Bos taurus STRN – Striatin

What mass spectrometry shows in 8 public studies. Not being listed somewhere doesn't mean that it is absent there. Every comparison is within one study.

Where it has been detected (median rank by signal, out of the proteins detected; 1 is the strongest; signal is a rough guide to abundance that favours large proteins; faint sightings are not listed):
• 4-6 cell embryo	no. 1000 of 1600 (1 study)
• testis	no. 2000 of 4400 (1 study)
• granulosa cells	no. 2100 of 4100 (1 study)
• submandibular gland	no. 2000 of 3100 (1 study)
• arcuate nucleus	no. 2500 of 4300 (1 study)
• anterior pituitary	no. 2600 of 3800 (1 study)
• kidney	no. 3600 of 5200 (1 study)

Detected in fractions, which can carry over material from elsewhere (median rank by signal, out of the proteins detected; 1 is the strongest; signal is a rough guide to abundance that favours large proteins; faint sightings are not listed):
• endometrium, decellularized extracellular matrix	no. 420 of 1900 (1 study)
• ovarian medulla, decellularized extracellular matrix	no. 630 of 2200 (1 study)
• oviduct, decellularized extracellular matrix	no. 690 of 2500 (1 study)

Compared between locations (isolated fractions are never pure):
• Bos taurus decellularized extracellular matrix | endometrium vs oviduct | 1.6× higher (n=10)